Title: Saccharomyces cerevisiae ICS2, Increased copper sensitivity protein 2

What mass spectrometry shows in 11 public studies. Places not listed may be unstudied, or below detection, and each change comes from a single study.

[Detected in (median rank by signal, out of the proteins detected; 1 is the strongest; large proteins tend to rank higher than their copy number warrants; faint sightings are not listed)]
  cultured cells	#2400 of 3500 (3 studies, 2100 to 2500)

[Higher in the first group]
  oleate vs glucose as carbon source — whole cells of Saccharomyces cerevisiae strain BY4741 — 2× (n=4)

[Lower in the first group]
  two-compartment scale-down system with glucose gradients vs single well-mixed chemostat — glucose-limited chemostat cultures of Saccharomyces cerevisiae CEN.PK113-7D — 1.8× (n=18)
  2 h recovery vs YPE growth, wild type — Saccharomyces cerevisiae cells — 4.3× (n=3)
  pho81 deletion vs wild type, both under phosphate starvation — Saccharomyces cerevisiae W303-derived yeast cells — 2.4× (n=3)
  atg13 pho81 double deletion vs wild type, both under phosphate starvation — Saccharomyces cerevisiae W303-derived yeast cells — 2.2× (n=3)

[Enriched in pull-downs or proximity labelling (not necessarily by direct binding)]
  GFP-Atg11 pull-down vs GFP alone — anti-GFP pull-downs from phosphate-starved Saccharomyces cerevisiae cells — 21× (n=4)
  Tpk1-TurboID pull-down vs wild type without TurboID — streptavidin pull-downs from Saccharomyces cerevisiae cells — 2.2× (n=2)

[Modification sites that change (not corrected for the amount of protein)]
  S122 phosphorylation (P38284): rapamycin for 1 h vs untreated, in npr1 deletion cells — Saccharomyces cerevisiae cells grown in synthetic dextrose complete medium — 1.6× higher (n=3)
  S122 phosphorylation (P38284): 8 days of starvation vs exponential growth, both untreated — Saccharomyces cerevisiae cells grown in SD medium — 9× lower (n=3)
  S122 phosphorylation (P38284): heat shock vs exponential growth, both untreated — Saccharomyces cerevisiae cells grown in SD medium — 24× lower (n=3)
  S122 phosphorylation (P38284): starvation vs exponential growth — Saccharomyces cerevisiae BY4741 cells — quantified only in Exponential (n=2)
  S124 phosphorylation (P38284): rapamycin for 1 h vs untreated, in npr1 deletion cells — Saccharomyces cerevisiae cells grown in synthetic dextrose complete medium — 1.6× higher (n=3)
  S124 phosphorylation (P38284): 8 days of starvation vs exponential growth, both untreated — Saccharomyces cerevisiae cells grown in SD medium — 4.6× lower (n=3)
  S124 phosphorylation (P38284): heat shock vs exponential growth, both untreated — Saccharomyces cerevisiae cells grown in SD medium — 26× lower (n=3)
  S124 phosphorylation (P38284): starvation vs exponential growth — Saccharomyces cerevisiae BY4741 cells — quantified only in Exponential (n=2)
  S141 phosphorylation (P38284): nitrogen starvation vs exponential growth, wild type — Saccharomyces cerevisiae wild-type cells grown in synthetic dextrose complete medium — 1.6× higher (n=6)
  S141 phosphorylation (P38284): starvation vs exponential growth — Saccharomyces cerevisiae BY4741 cells — 8× lower (n=2)
  S145 phosphorylation (P38284): nocodazole mitotic arrest (90 min) vs early S-phase (30 min) after release from G1 — W303 Saccharomyces cerevisiae cells synchronized in G1 with alpha factor and released — 1.6× lower (n=3)
  S145 phosphorylation (P38284): nitrogen starvation vs exponential growth, wild type — Saccharomyces cerevisiae wild-type cells grown in synthetic dextrose complete medium — 1.6× lower (n=6)
  S168 phosphorylation (P38284): rapamycin for 1 h vs untreated, in npr1 deletion cells — Saccharomyces cerevisiae cells grown in synthetic dextrose complete medium — 1.6× higher (n=3)
  S172 phosphorylation (P38284): nocodazole mitotic arrest (90 min) vs early S-phase (30 min) after release from G1 — W303 Saccharomyces cerevisiae cells synchronized in G1 with alpha factor and released — 2× lower (n=3)
  S172 phosphorylation (P38284): nitrogen starvation vs exponential growth, wild type — Saccharomyces cerevisiae wild-type cells grown in synthetic dextrose complete medium — 1.6× higher (n=6)
  S176 phosphorylation (P38284): rapamycin for 1 h vs untreated, in npr1 deletion cells — Saccharomyces cerevisiae cells grown in synthetic dextrose complete medium — 1.5× higher (n=3)
  S212 phosphorylation (P38284): nitrogen starvation vs exponential growth, wild type — Saccharomyces cerevisiae wild-type cells grown in synthetic dextrose complete medium — 2.1× lower (n=6)
  S217 phosphorylation (P38284): nitrogen starvation vs exponential growth, wild type — Saccharomyces cerevisiae wild-type cells grown in synthetic dextrose complete medium — 2× lower (n=6)
  S30 phosphorylation (P38284): rim15 deletion vs wild type, both treated with rapamycin for 1 h — Saccharomyces cerevisiae cells grown in synthetic dextrose complete medium — 3.8× lower (n=3)
  S30 phosphorylation (P38284): rapamycin for 1 h vs untreated, in npr1 deletion cells — Saccharomyces cerevisiae cells grown in synthetic dextrose complete medium — 1.7× higher (n=3)
  S33 phosphorylation (P38284): rapamycin for 1 h vs untreated, in npr1 deletion cells — Saccharomyces cerevisiae cells grown in synthetic dextrose complete medium — 1.6× higher (n=3)
  S41 phosphorylation (P38284): rapamycin for 1 h vs untreated, in npr1 deletion cells — Saccharomyces cerevisiae cells grown in synthetic dextrose complete medium — 1.9× higher (n=3)
  S41 phosphorylation (P38284): nitrogen starvation vs exponential growth, wild type — Saccharomyces cerevisiae wild-type cells grown in synthetic dextrose complete medium — 1.8× higher (n=6)